## Protein changes in human Huh7 hepatoma cells 24 hours after SARS-CoV infection

Huh7 hepatoma cells were infected with SARS-CoV at a multiplicity of one and compared with mock-infected cells after 24 hours. SARS-CoV, like its relative SARS-CoV-2, encodes proteins that interfere with host translation and with type I interferon signalling. The aim was to compare host responses between related human coronaviruses.

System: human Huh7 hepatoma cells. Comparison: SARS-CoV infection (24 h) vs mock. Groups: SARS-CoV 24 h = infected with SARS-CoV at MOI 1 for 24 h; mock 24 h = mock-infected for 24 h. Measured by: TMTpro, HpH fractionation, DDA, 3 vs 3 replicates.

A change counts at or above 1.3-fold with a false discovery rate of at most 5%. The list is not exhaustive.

Of 6454 proteins tested, 47 were higher and 116 lower in “SARS-CoV 24 h” than in “mock 24 h”.

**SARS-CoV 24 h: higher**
symbol	name	matched_species	fold_change	consistent_replicates
N	Nucleoprotein	Severe acute respiratory syndrome coronavirus	6.5×	3/3
M	Membrane protein	Severe acute respiratory syndrome coronavirus	5.7×	3/3
3a	ORF3a protein	Severe acute respiratory syndrome coronavirus	4.8×	3/3
ATP5PF	ATP synthase peripheral stalk subunit F6, mitochondrial	Homo sapiens	2.6×	3/3
S	Spike glycoprotein	Severe acute respiratory syndrome coronavirus	2.5×	3/3
FTL	Ferritin light chain	Homo sapiens	2.2×	3/3
TIMM9	Mitochondrial import inner membrane translocase subunit Tim9	Homo sapiens	2.1×	3/3
TMSB10	Thymosin beta-10	Homo sapiens	2×	3/3
HSPA1A	Heat shock 70 kDa protein 1A	Homo sapiens	2×	3/3
GNG12	Guanine nucleotide-binding protein G(I)/G(S)/G(O) subunit gamma-12	Homo sapiens	1.9×	3/3
MRPL12	Large ribosomal subunit protein bL12m	Homo sapiens	1.9×	3/3
FTH1	Ferritin heavy chain	Homo sapiens	1.9×	3/3
TIMM10	Mitochondrial import inner membrane translocase subunit Tim10	Homo sapiens	1.8×	3/3
GID8	Glucose-induced degradation protein 8 homolog	Homo sapiens	1.7×	3/3
CCN2	CCN family member 2	Homo sapiens	1.6×	3/3
UPP1	Uridine phosphorylase 1	Homo sapiens	1.6×	3/3
ANXA1	Annexin A1	Homo sapiens	1.6×	3/3
THBS1	Thrombospondin-1	Homo sapiens	1.6×	3/3
MAP1LC3B	Microtubule-associated protein 1 light chain 3 beta	Homo sapiens	1.5×	3/3
TAX1BP1	Tax1-binding protein 1	Homo sapiens	1.5×	3/3
PEA15	Astrocytic phosphoprotein PEA-15	Homo sapiens	1.5×	3/3
ASNS	Asparagine synthetase [glutamine-hydrolyzing]	Homo sapiens	1.5×	3/3
DNAJB2	DnaJ homolog subfamily B member 2	Homo sapiens	1.5×	3/3
HSPH1	Heat shock protein 105 kDa	Homo sapiens	1.5×	3/3
DNAJB4	DnaJ homolog subfamily B member 4	Homo sapiens	1.5×	3/3
IGF2R	Cation-independent mannose-6-phosphate receptor	Homo sapiens	1.5×	3/3
GPRC5C	G-protein coupled receptor family C group 5 member C	Homo sapiens	1.5×	3/3
S100A11	Protein S100-A11	Homo sapiens	1.5×	3/3
MARCKS	Myristoylated alanine-rich C-kinase substrate	Homo sapiens	1.5×	3/3
GOLGA8B	Golgin subfamily A member 8B	Homo sapiens	1.5×	3/3
RTN1	Reticulon-1	Homo sapiens	1.4×	3/3
TMEM59	Transmembrane protein 59	Homo sapiens	1.4×	3/3
CDCA3	Cell division cycle-associated protein 3	Homo sapiens	1.4×	3/3
NDUFA4	Cytochrome c oxidase subunit NDUFA4	Homo sapiens	1.4×	3/3
TUBB3	Tubulin beta-3 chain	Homo sapiens	1.4×	3/3
SLC3A2	Amino acid transporter heavy chain SLC3A2	Homo sapiens	1.4×	3/3
AHSA1	Activator of 90 kDa heat shock protein ATPase homolog 1	Homo sapiens	1.4×	3/3
TGFBR2	TGF-beta receptor type-2	Homo sapiens	1.4×	3/3
SMPD1	Sphingomyelin phosphodiesterase	Homo sapiens	1.4×	3/3
SPRY4	Protein sprouty homolog 4	Homo sapiens	1.4×	3/3
NEMP1	Nuclear envelope integral membrane protein 1	Homo sapiens	1.3×	3/3
EEF1A1	Elongation factor 1-alpha 1	Homo sapiens	1.3×	3/3
EPHA2	Ephrin type-A receptor 2	Homo sapiens	1.3×	3/3
STX3	Syntaxin-3	Homo sapiens	1.3×	3/3
PHGDH	D-3-phosphoglycerate dehydrogenase	Homo sapiens	1.3×	3/3
MET	Hepatocyte growth factor receptor	Homo sapiens	1.3×	3/3
CNPY3	Protein canopy homolog 3	Homo sapiens	1.3×	3/3

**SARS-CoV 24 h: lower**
gene	protein_name	fold_change	consistent_replicates
H1-1	Histone H1.1	5.7×	3/3
H1-2	Histone H1.2	5.4×	3/3
H1-5	Histone H1.5	5×	3/3
H1-4	Histone H1.4	4.7×	3/3
H1-0	Histone H1.0	4.3×	3/3
H1-3	Histone H1.3	4.2×	3/3
NKAPL	NKAP-like protein	2.9×	3/3
RPL29	Large ribosomal subunit protein eL29	2.5×	3/3
SRRM1	Serine/arginine repetitive matrix protein 1	2.5×	3/3
SRSF11	Serine/arginine-rich splicing factor 11	2.5×	3/3
RPL32	Large ribosomal subunit protein eL32	2.4×	3/3
LLPH	Protein LLP homolog	2.2×	3/3
PCDHGB5	Protocadherin gamma-B5	2.2×	3/3
PRP4K	Serine/threonine-protein kinase PRP4 homolog	2.2×	3/3
RPL36A	Large ribosomal subunit protein eL42	2.2×	3/3
ZCCHC17	Zinc finger CCHC domain-containing protein 17	2.2×	3/3
A1BG	Alpha-1B-glycoprotein	2.2×	3/3
PRPF38B	Pre-mRNA-splicing factor 38B	2.1×	3/3
RPL6	Large ribosomal subunit protein eL6	2.1×	3/3
GLCE	D-glucuronyl C5-epimerase	2.1×	3/3
RPL23A	Large ribosomal subunit protein uL23	2.1×	3/3
ARL6IP4	ADP-ribosylation factor-like protein 6-interacting protein 4	2.1×	3/3
HP1BP3	Heterochromatin protein 1-binding protein 3	2.1×	3/3
RBM3	RNA-binding protein 3	2.1×	3/3
TMEM263	Transmembrane protein 263	2.1×	3/3
RPL4	Large ribosomal subunit protein uL4	2×	3/3
H1-10	Histone H1.10	2×	3/3
ARG1	Arginase-1	1.9×	3/3
RPL15	Large ribosomal subunit protein eL15	1.9×	3/3
RPL36AL	Ribosomal protein eL42-like	1.9×	3/3
H3-3A	Histone H3.3	1.9×	3/3
FBL	rRNA 2'-O-methyltransferase fibrillarin	1.8×	3/3
RMND5A	E3 ubiquitin-protein transferase RMND5A	1.8×	3/3
RPL18	Large ribosomal subunit protein eL18	1.8×	3/3
PPIG	Peptidyl-prolyl cis-trans isomerase G	1.8×	3/3
DDX21	Nucleolar RNA helicase 2	1.8×	3/3
PDK1	[Pyruvate dehydrogenase (acetyl-transferring)] kinase isozyme 1, mitochondrial	1.7×	3/3
DIAPH2	Protein diaphanous homolog 2	1.7×	3/3
H3-7	Histone H3-7	1.7×	3/3
BRIX1	Ribosome biogenesis protein BRX1 homolog	1.7×	3/3
C11orf98	Uncharacterized protein C11orf98	1.7×	3/3
EIF5B	Eukaryotic translation initiation factor 5B	1.7×	3/3
RPS8	Small ribosomal subunit protein eS8	1.6×	3/3
RPL7A	Large ribosomal subunit protein eL8	1.6×	3/3
RPL35	Large ribosomal subunit protein uL29	1.6×	3/3
DKC1	H/ACA ribonucleoprotein complex subunit DKC1	1.6×	3/3
RBBP6	E3 ubiquitin-protein ligase RBBP6	1.6×	3/3
TOP1	DNA topoisomerase 1	1.6×	3/3
DDX46	Probable ATP-dependent RNA helicase DDX46	1.6×	3/3
ZNF318	Zinc finger protein 318	1.6×	3/3
RP9	Retinitis pigmentosa 9 protein	1.6×	3/3
RRBP1	Ribosome-binding protein 1	1.6×	3/3
SRSF5	Serine/arginine-rich splicing factor 5	1.6×	3/3
CHTOP	Chromatin target of PRMT1 protein	1.6×	3/3
ACADS	Short-chain specific acyl-CoA dehydrogenase, mitochondrial	1.6×	3/3
SELENOH	Selenoprotein H	1.6×	3/3
NOP56	Nucleolar protein 56	1.5×	3/3
RPL19	Large ribosomal subunit protein eL19	1.5×	3/3
EBNA1BP2	Probable rRNA-processing protein EBP2	1.5×	3/3
PAH	Phenylalanine-4-hydroxylase	1.5×	3/3
MRPS15	Small ribosomal subunit protein uS15m	1.5×	3/3
CPNE2	Copine-2	1.5×	3/3
TMCC1	Transmembrane and coiled-coil domains protein 1	1.5×	3/3
GLG1	Golgi apparatus protein 1	1.5×	3/3
RRS1	Ribosome biogenesis regulatory protein homolog	1.5×	3/3
RPL13	Large ribosomal subunit protein eL13	1.5×	3/3
RSL1D1	Ribosomal L1 domain-containing protein 1	1.5×	3/3
CD38	ADP-ribosyl cyclase/cyclic ADP-ribose hydrolase 1	1.5×	3/3
TBC1D10B	TBC1 domain family member 10B	1.5×	3/3
MRPL41	Large ribosomal subunit protein mL41	1.5×	3/3
CYBA	Cytochrome b-245 light chain	1.5×	3/3
MRPL54	Large ribosomal subunit protein mL54	1.5×	3/3
NHERF2	Na(+)/H(+) exchange regulatory cofactor NHE-RF2	1.4×	3/3
CENPV	Centromere protein V	1.4×	3/3
SURF6	Surfeit locus protein 6	1.4×	3/3
C19orf53	Leydig cell tumor 10 kDa protein homolog	1.4×	3/3
RPL34	Large ribosomal subunit protein eL34	1.4×	3/3
SCAF1	Splicing factor, arginine/serine-rich 19	1.4×	3/3
COX15	Heme A synthase COX15	1.4×	3/3
UQCRH	Cytochrome b-c1 complex subunit 6, mitochondrial	1.4×	3/3
RPL24	Large ribosomal subunit protein eL24	1.4×	3/3
MRPL15	Large ribosomal subunit protein uL15m	1.4×	3/3
RPL36	Large ribosomal subunit protein eL36	1.4×	3/3
THOC2	THO complex subunit 2	1.4×	3/3
MRPL57	Large ribosomal subunit protein mL63	1.4×	3/3
REXO4	RNA exonuclease 4	1.4×	3/3
ARSB	Arylsulfatase B	1.4×	3/3
TYMS	Thymidylate synthase	1.4×	3/3
MRPL21	Large ribosomal subunit protein bL21m	1.4×	3/3
BPNT2	Golgi-resident adenosine 3',5'-bisphosphate 3'-phosphatase	1.4×	3/3
ASGR1	Asialoglycoprotein receptor 1	1.4×	3/3
RPS24	Small ribosomal subunit protein eS24	1.4×	3/3
MMTAG2	Multiple myeloma tumor-associated protein 2	1.4×	3/3
ABCF1	ATP-binding cassette sub-family F member 1	1.4×	3/3
NOL7	U3 small nucleolar RNA-associated protein NOL7	1.4×	3/3
VRK1	Serine/threonine-protein kinase VRK1	1.4×	3/3
CHCHD2	Coiled-coil-helix-coiled-coil-helix domain-containing protein 2	1.4×	3/3
CP	Ceruloplasmin	1.4×	3/3
SLC22A9	Organic anion transporter 7	1.4×	3/3
ANXA13	Annexin A13	1.4×	3/3
SRP72	Signal recognition particle subunit SRP72	1.4×	3/3
H2BC20P	Putative histone H2B type 2-C	1.4×	3/3
DPH6	Diphthine--ammonia ligase	1.4×	3/3
NOP2	28S rRNA (cytosine(4447)-C(5))-methyltransferase	1.4×	3/3
TCOF1	Treacle protein	1.3×	3/3
MRPL14	Large ribosomal subunit protein uL14m	1.3×	3/3
DPYD	Dihydropyrimidine dehydrogenase [NADP(+)]	1.3×	3/3
CDK5RAP1	Mitochondrial tRNA methylthiotransferase CDK5RAP1	1.3×	3/3
SAMHD1	Deoxynucleoside triphosphate triphosphohydrolase SAMHD1	1.3×	3/3
SERPINE1	Plasminogen activator inhibitor 1	1.3×	3/3
ASGR2	Asialoglycoprotein receptor 2	1.3×	3/3
CHDH	Choline dehydrogenase, mitochondrial	1.3×	3/3
CHST13	Carbohydrate sulfotransferase 13	1.3×	3/3
MACROH2A1	Core histone macro-H2A.1	1.3×	3/3
CTSZ	Cathepsin Z	1.3×	3/3
NOP16	Nucleolar protein 16	1.3×	3/3

Viral nucleoprotein, membrane protein and ORF3a lead the increases, with spike also up, along with stress chaperones (HSPA1A, HSPH1, DNAJB proteins) and both ferritin chains. Linker histones H1.0 to H1.5 fall about four- to six-fold (H1.10 about two-fold), and several large-subunit ribosomal proteins and splicing factors also drop.